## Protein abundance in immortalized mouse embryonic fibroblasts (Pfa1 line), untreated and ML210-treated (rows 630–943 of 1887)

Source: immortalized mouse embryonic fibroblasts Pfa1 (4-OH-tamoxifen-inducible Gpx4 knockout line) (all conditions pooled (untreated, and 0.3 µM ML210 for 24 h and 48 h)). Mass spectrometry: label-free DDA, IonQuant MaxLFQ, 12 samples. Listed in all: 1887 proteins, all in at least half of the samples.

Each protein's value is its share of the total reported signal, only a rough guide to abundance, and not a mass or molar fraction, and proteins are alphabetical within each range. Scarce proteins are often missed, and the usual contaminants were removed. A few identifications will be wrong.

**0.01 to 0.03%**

| Gene | Protein |
| --- | --- |
| Abcf1 | ATP-binding cassette sub-family F member 1 |
| Abcf2 | ATP-binding cassette sub-family F member 2 |
| Acin1 | Apoptotic chromatin condensation inducer in the nucleus |
| Actr1a | Alpha-centractin |
| Actr2 | Actin-related protein 2 |
| Aldh1l2 | Mitochondrial 10-formyltetrahydrofolate dehydrogenase |
| Anxa7 | Annexin A7 |
| Ap2a2 | AP-2 complex subunit alpha-2 |
| Apex1 | DNA repair nuclease/redox regulator APEX1 |
| Api5 | Apoptosis inhibitor 5 |
| Aprt | Adenine phosphoribosyltransferase |
| Arcn1 | Coatomer subunit delta |
| Arl8b | ADP-ribosylation factor-like protein 8B |
| Arpc1b | Actin-related protein 2/3 complex subunit 1B |
| Arpc2 | Actin-related protein 2/3 complex subunit 2 |
| Atp1a1 | Sodium/potassium-transporting ATPase subunit alpha-1 |
| Atp5f1e | ATP synthase F(1) complex subunit epsilon, mitochondrial |
| Atp5mk | ATP synthase F(0) complex subunit k, mitochondrial |
| Atxn2l | Ataxin-2-like protein |
| Bag6 | Large proline-rich protein BAG6 |
| Baz1b | Tyrosine-protein kinase BAZ1B |
| Bgn | Biglycan |
| Bop1 | Ribosome biogenesis protein BOP1 |
| Bri3bp | BRI3-binding protein |
| Brix1 | Ribosome biogenesis protein BRX1 homolog |
| Bsg | Basigin |
| Bub3 | Mitotic checkpoint protein BUB3 |
| Capns1 | Calpain small subunit 1 |
| Capzb | F-actin-capping protein subunit beta |
| Cat | Catalase |
| Cavin2 | Caveolae-associated protein 2 |
| Cdc5l | Cell division cycle 5-like protein |
| Cdk11b | Cyclin-dependent kinase 11B |
| Cdk7 | Cyclin-dependent kinase 7 |
| Cdkn2a | Tumor suppressor ARF |
| Cebpz | CCAAT/enhancer-binding protein zeta |
| Cfdp1 | Craniofacial development protein 1 |
| Chchd2 | Coiled-coil-helix-coiled-coil-helix domain-containing protein 2 |
| Chchd3 | MICOS complex subunit Mic19 |
| Chd4 | Chromodomain-helicase-DNA-binding protein 4 |
| Chmp4b | Charged multivesicular body protein 4b |
| Cluh | Clustered mitochondria protein homolog |
| Cnpy2 | Protein canopy homolog 2 |
| Col5a1 | Collagen alpha-1(V) chain |
| Copa | Coatomer subunit alpha |
| Copb1 | Coatomer subunit beta |
| Copb2 | Coatomer subunit beta' |
| Cops3 | COP9 signalosome complex subunit 3 |
| Cops7a | COP9 signalosome complex subunit 7a |
| Cox5a | Cytochrome c oxidase subunit 5A, mitochondrial |
| Cox6b1 | Cytochrome c oxidase subunit 6B1 |
| Cpne3 | Copine-3 |
| Csnk2a1 | Casein kinase II subunit alpha |
| Cth | Cystathionine gamma-lyase |
| Ctnna1 | Catenin alpha-1 |
| Ctsb | Cathepsin B |
| Cyb5b | Cytochrome b5 type B |
| Cyb5r1 | NADH-cytochrome b5 reductase 1 |
| Dad1 | Dolichyl-diphosphooligosaccharide--protein glycosyltransferase subunit DAD1 |
| Dazap1 | DAZ-associated protein 1 |
| Dcakd | Dephospho-CoA kinase domain-containing protein |
| Ddb1 | DNA damage-binding protein 1 |
| Ddx27 | Probable ATP-dependent RNA helicase DDX27 |
| Ddx39a | ATP-dependent RNA helicase DDX39A |
| Ddx47 | Probable ATP-dependent RNA helicase DDX47 |
| Ddx56 | Probable ATP-dependent RNA helicase DDX56 |
| Ddx6 | Probable ATP-dependent RNA helicase DDX6 |
| Dkc1 | H/ACA ribonucleoprotein complex subunit DKC1 |
| Dlat | Dihydrolipoyllysine-residue acetyltransferase component of pyruvate dehydrogenase complex, mitochondrial |
| Dld | Dihydrolipoyl dehydrogenase, mitochondrial |
| Dnmt1 | DNA (cytosine-5)-methyltransferase 1 |
| Dstn | Destrin |
| Dync1h1 | Cytoplasmic dynein 1 heavy chain 1 |
| Eci1 | Enoyl-CoA delta isomerase 1, mitochondrial |
| Edf1 | Endothelial differentiation-related factor 1 |
| Eif2a | Eukaryotic translation initiation factor 2A |
| Eif3d | Eukaryotic translation initiation factor 3 subunit D |
| Eif3f | Eukaryotic translation initiation factor 3 subunit F |
| Eif3g | Eukaryotic translation initiation factor 3 subunit G |
| Eif4e | Eukaryotic translation initiation factor 4E |
| Eif4g2 | Eukaryotic translation initiation factor 4 gamma 2 |
| Eif5b | Eukaryotic translation initiation factor 5B |
| Eloc | Elongin-C |
| Epb41l2 | Band 4.1-like protein 2 |
| Erp29 | Endoplasmic reticulum resident protein 29 |
| Esr1 | Estrogen receptor |
| Etfa | Electron transfer flavoprotein subunit alpha, mitochondrial |
| Etfb | Electron transfer flavoprotein subunit beta |
| Ezr | Ezrin |
| Fam162a | Protein FAM162A |
| Farsa | Phenylalanine--tRNA ligase alpha subunit |
| Farsb | Phenylalanine--tRNA ligase beta subunit |
| Fip1l1 | Pre-mRNA 3'-end-processing factor FIP1 |
| Fis1 | Mitochondrial fission 1 protein |
| Fkbp10 | Peptidyl-prolyl cis-trans isomerase FKBP10 |
| Fkbp2 | Peptidyl-prolyl cis-trans isomerase FKBP2 |
| Fkbp3 | Peptidyl-prolyl cis-trans isomerase FKBP3 |
| Flii | Protein flightless-1 homolog |
| Ftl1 | Ferritin light chain 1 |
| Ftsj3 | pre-rRNA 2'-O-ribose RNA methyltransferase FTSJ3 |
| G3bp2 | Ras GTPase-activating protein-binding protein 2 |
| Galk1 | Galactokinase |
| Ganab | Neutral alpha-glucosidase AB |
| Gapvd1 | GTPase-activating protein and VPS9 domain-containing protein 1 |
| Gcn1 | Stalled ribosome sensor GCN1 |
| Glud1 | Glutamate dehydrogenase 1, mitochondrial |
| Gnb1 | Guanine nucleotide-binding protein G(I)/G(S)/G(T) subunit beta-1 |
| Gnl1 | Guanine nucleotide-binding protein-like 1 |
| Gorasp2 | Golgi reassembly-stacking protein 2 |
| Gpc1 | Glypican-1 |
| Gpd2 | Glycerol-3-phosphate dehydrogenase, mitochondrial |
| Gspt1 | Eukaryotic peptide chain release factor GTP-binding subunit ERF3A |
| Gstm1 | Glutathione S-transferase Mu 1 |
| Gstm2 | Glutathione S-transferase Mu 2 |
| Gstp1 | Glutathione S-transferase P 1 |
| Gtf2i | General transcription factor II-I |
| Hadha | Trifunctional enzyme subunit alpha, mitochondrial |
| Hadhb | Trifunctional enzyme subunit beta, mitochondrial |
| Hars1 | Histidine--tRNA ligase, cytoplasmic |
| Hat1 | Histone acetyltransferase type B catalytic subunit |
| Hmga1 | High mobility group protein HMG-I/HMG-Y |
| Hnrnpul2 | Heterogeneous nuclear ribonucleoprotein U-like protein 2 |
| Hsd17b10 | 3-hydroxyacyl-CoA dehydrogenase type-2 |
| Huwe1 | E3 ubiquitin-protein ligase HUWE1 |
| Iars1 | Isoleucine--tRNA ligase, cytoplasmic |
| Immt | MICOS complex subunit Mic60 |
| Impdh2 | Inosine-5'-monophosphate dehydrogenase 2 |
| Ipo4 | Importin-4 |
| Ist1 | IST1 homolog |
| Jpt2 | Jupiter microtubule associated homolog 2 |
| Kif5b | Kinesin-1 heavy chain |
| Kpna3 | Importin subunit alpha-4 |
| Kpna6 | Importin subunit alpha-7 |
| Lamp1 | Lysosome-associated membrane glycoprotein 1 |
| Larp1 | La-related protein 1 |
| Lasp1 | LIM and SH3 domain protein 1 |
| Lman1 | Protein ERGIC-53 |
| Lman2 | Vesicular integral-membrane protein VIP36 |
| Lox | Protein-lysine 6-oxidase |
| Lrpap1 | Alpha-2-macroglobulin receptor-associated protein |
| Luc7l2 | Putative RNA-binding protein Luc7-like 2 |
| Macroh2a1 | Core histone macro-H2A.1 |
| Map4 | Microtubule-associated protein 4 |
| Mapk1 | Mitogen-activated protein kinase 1 |
| Mat2a | S-adenosylmethionine synthase isoform type-2 |
| Mbnl1 | Muscleblind-like protein 1 |
| Mdc1 | Mediator of DNA damage checkpoint protein 1 |
| Metap1 | Methionine aminopeptidase 1 |
| Mogs | Mannosyl-oligosaccharide glucosidase |
| Mrpl12 | Large ribosomal subunit protein bL12m |
| Msh6 | DNA mismatch repair protein Msh6 |
| Mta2 | Metastasis-associated protein MTA2 |
| Mtch2 | Mitochondrial carrier homolog 2 |
| Mthfd2 | Bifunctional methylenetetrahydrofolate dehydrogenase/cyclohydrolase, mitochondrial |
| Myh10 | Myosin-10 |
| Myof | Myoferlin |
| Naa15 | N-alpha-acetyltransferase 15, NatA auxiliary subunit |
| Nat10 | RNA cytidine acetyltransferase |
| Ncam1 | Neural cell adhesion molecule 1 |
| Ncbp1 | Nuclear cap-binding protein subunit 1 |
| Nfu1 | NFU1 iron-sulfur cluster scaffold homolog, mitochondrial |
| Nhp2 | H/ACA ribonucleoprotein complex subunit 2 |
| Niban2 | Protein Niban 2 |
| Nip7 | 60S ribosome subunit biogenesis protein NIP7 homolog |
| Nqo1 | NAD(P)H dehydrogenase [quinone] 1 |
| Nsf | Vesicle-fusing ATPase |
| Nsfl1c | NSFL1 cofactor p47 |
| Nsun2 | RNA cytosine C(5)-methyltransferase NSUN2 |
| Nudt21 | Cleavage and polyadenylation specificity factor subunit 5 |
| Nup93 | Nuclear pore complex protein Nup93 |
| Nup98 | Nuclear pore complex protein Nup98-Nup96 |
| Oat | Ornithine aminotransferase, mitochondrial |
| Ogdh | 2-oxoglutarate dehydrogenase complex component E1 |
| P10404 | MLV-related proviral Env polyprotein |
| P4ha2 | Prolyl 4-hydroxylase subunit alpha-2 |
| Parp1 | Poly [ADP-ribose] polymerase 1 |
| Pck2 | Phosphoenolpyruvate carboxykinase [GTP], mitochondrial |
| Pdcd5 | Programmed cell death protein 5 |
| Pdcd6ip | Programmed cell death 6-interacting protein |
| Pdha1 | Pyruvate dehydrogenase E1 component subunit alpha, somatic form, mitochondrial |
| Pdhb | Pyruvate dehydrogenase E1 component subunit beta, mitochondrial |
| Pes1 | Pescadillo homolog |
| Pfdn2 | Prefoldin subunit 2 |
| Pfdn6 | Prefoldin subunit 6 |
| Pfkl | ATP-dependent 6-phosphofructokinase, liver type |
| Pitpnb | Phosphatidylinositol transfer protein beta isoform |
| Plod2 | Procollagen-lysine,2-oxoglutarate 5-dioxygenase 2 |
| Pls3 | Plastin-3 |
| Polr1c | DNA-directed RNA polymerases I and III subunit RPAC1 |
| Por | NADPH--cytochrome P450 reductase |
| Ppa1 | Inorganic pyrophosphatase |
| Ppm1g | Protein phosphatase 1G |
| Ppp1cc | Serine/threonine-protein phosphatase PP1-gamma catalytic subunit |
| Ppp2r2a | Serine/threonine-protein phosphatase 2A 55 kDa regulatory subunit B alpha isoform |
| Prdx5 | Peroxiredoxin-5, mitochondrial |
| Prep | Prolyl endopeptidase |
| Prkar1a | cAMP-dependent protein kinase type I-alpha regulatory subunit |
| Prkcsh | Glucosidase 2 subunit beta |
| Prkrip1 | PRKR-interacting protein 1 |
| Prmt1 | Protein arginine N-methyltransferase 1 |
| Psip1 | PC4 and SFRS1-interacting protein |
| Psma2 | Proteasome subunit alpha type-2 |
| Psma3 | Proteasome subunit alpha type-3 |
| Psmb4 | Proteasome subunit beta type-4 |
| Psmb5 | Proteasome subunit beta type-5 |
| Psmb6 | Proteasome subunit beta type-6 |
| Psmb7 | Proteasome subunit beta type-7 |
| Psmc4 | 26S proteasome regulatory subunit 6B |
| Psmc5 | 26S proteasome regulatory subunit 8 |
| Psmd14 | 26S proteasome non-ATPase regulatory subunit 14 |
| Psmd4 | 26S proteasome non-ATPase regulatory subunit 4 |
| Psmd5 | 26S proteasome non-ATPase regulatory subunit 5 |
| Psmd6 | 26S proteasome non-ATPase regulatory subunit 6 |
| Psmd7 | 26S proteasome non-ATPase regulatory subunit 7 |
| Psmd8 | 26S proteasome non-ATPase regulatory subunit 8 |
| Psme2 | Proteasome activator complex subunit 2 |
| Psme3 | Proteasome activator complex subunit 3 |
| Psph | Phosphoserine phosphatase |
| Puf60 | Poly(U)-binding-splicing factor PUF60 |
| Pum3 | Pumilio homolog 3 |
| Rab11b | Ras-related protein Rab-11B |
| Rab18 | Ras-related protein Rab-18 |
| Rab5c | Ras-related protein Rab-5C |
| Rad23b | UV excision repair protein RAD23 homolog B |
| Raly | RNA-binding protein Raly |
| Rbm14 | RNA-binding protein 14 |
| Rbm25 | RNA-binding protein 25 |
| Rcc1 | Regulator of chromosome condensation |
| Rnh1 | Ribonuclease inhibitor |
| Rpa2 | Replication protein A 32 kDa subunit |
| Rpap3 | RNA polymerase II-associated protein 3 |
| Rpl22l1 | Ribosomal protein eL22-like 1 |
| Rps27l | Small ribosomal subunit protein eS27-like |
| Rrm1 | Ribonucleoside-diphosphate reductase large subunit |
| Rrs1 | Ribosome biogenesis regulatory protein homolog |
| Rtcb | RNA-splicing ligase RtcB homolog |
| RTRAF | RNA transcription, translation and transport factor protein |
| Ruvbl2 | RuvB-like 2 |
| Safb | Scaffold attachment factor B1 |
| Samhd1 | Deoxynucleoside triphosphate triphosphohydrolase SAMHD1 |
| Sap18 | Histone deacetylase complex subunit SAP18 |
| Sar1a | Small COPII coat GTPase SAR1A |
| Sars1 | Serine--tRNA ligase, cytoplasmic |
| Sdhb | Succinate dehydrogenase [ubiquinone] iron-sulfur subunit, mitochondrial |
| Sec13 | Protein SEC13 homolog |
| Sec22b | Vesicle-trafficking protein SEC22b |
| Sec23b | Protein transport protein Sec23B |
| Sec61b | Protein transport protein Sec61 subunit beta |
| Septin7 | Septin-7 |
| Septin9 | Septin-9 |
| Serpinb6 | Serpin B6 |
| Sf3b1 | Splicing factor 3B subunit 1 |
| Sf3b3 | Splicing factor 3B subunit 3 |
| Slc16a1 | Monocarboxylate transporter 1 |
| Slc25a12 | Electrogenic aspartate/glutamate antiporter SLC25A12, mitochondrial |
| Slc29a1 | Equilibrative nucleoside transporter 1 |
| Snrnp70 | U1 small nuclear ribonucleoprotein 70 kDa |
| Snrpa | U1 small nuclear ribonucleoprotein A |
| Snrpb | Small nuclear ribonucleoprotein-associated protein B |
| Snrpc | U1 small nuclear ribonucleoprotein C |
| Snrpe | Small nuclear ribonucleoprotein E |
| Sparc | SPARC |
| Srp54 | Signal recognition particle subunit SRP54 |
| Srp68 | Signal recognition particle subunit SRP68 |
| Srprb | Signal recognition particle receptor subunit beta |
| Srrm1 | Serine/arginine repetitive matrix protein 1 |
| Srsf10 | Serine/arginine-rich splicing factor 10 |
| Srsf5 | Serine/arginine-rich splicing factor 5 |
| Srsf9 | Serine/arginine-rich splicing factor 9 |
| Stmn1 | Stathmin |
| Stoml2 | Stomatin-like protein 2, mitochondrial |
| Strap | Serine-threonine kinase receptor-associated protein |
| Sucla2 | Succinate--CoA ligase [ADP-forming] subunit beta, mitochondrial |
| Taldo1 | Transaldolase |
| Tars1 | Threonine--tRNA ligase 1, cytoplasmic |
| Tcea1 | Transcription elongation factor A protein 1 |
| Tcerg1 | Transcription elongation regulator 1 |
| Tial1 | Nucleolysin TIAR |
| Tmed10 | Transmembrane emp24 domain-containing protein 10 |
| Tmed9 | Transmembrane emp24 domain-containing protein 9 |
| Tmx1 | Thioredoxin-related transmembrane protein 1 |
| Tnks1bp1 | 182 kDa tankyrase-1-binding protein |
| Tnpo1 | Transportin-1 |
| Tomm70 | Mitochondrial import receptor subunit TOM70 |
| Tp53 | Cellular tumor antigen p53 |
| Tpp2 | Tripeptidyl-peptidase 2 |
| Tpr | Nucleoprotein TPR |
| Trap1 | Heat shock protein 75 kDa, mitochondrial |
| Tsr1 | Pre-rRNA-processing protein TSR1 homolog |
| Tubb2a | Tubulin beta-2A chain |
| Txn | Thioredoxin |
| Txndc5 | Thioredoxin domain-containing protein 5 |
| Txnrd1 | Thioredoxin reductase 1, cytoplasmic |
| Uba2 | SUMO-activating enzyme subunit 2 |
| Ubap2l | Ubiquitin-associated protein 2-like |
| Ube2c | Ubiquitin-conjugating enzyme E2 C |
| Ube2k | Ubiquitin-conjugating enzyme E2 K |
| Ube2m | NEDD8-conjugating enzyme Ubc12 |
| Ubqln2 | Ubiquilin-2 |
| Ubr5 | E3 ubiquitin-protein ligase UBR5 |
| Ugdh | UDP-glucose 6-dehydrogenase |
| Uqcrb | Cytochrome b-c1 complex subunit 7 |
| Uqcrc2 | Cytochrome b-c1 complex subunit 2, mitochondrial |
| Uqcrfs1 | Cytochrome b-c1 complex subunit Rieske, mitochondrial |
| Uso1 | General vesicular transport factor p115 |
| Usp15 | Ubiquitin carboxyl-terminal hydrolase 15 |
| Vat1 | Synaptic vesicle membrane protein VAT-1 homolog |
| Wars1 | Tryptophan--tRNA ligase, cytoplasmic |
| Wdr1 | WD repeat-containing protein 1 |
| Wdr3 | WD repeat-containing protein 3 |
| Wdr43 | WD repeat-containing protein 43 |
| Wdr5 | WD repeat-containing protein 5 |
| Xpo5 | Exportin-5 |
| Yars1 | Tyrosine--tRNA ligase, cytoplasmic |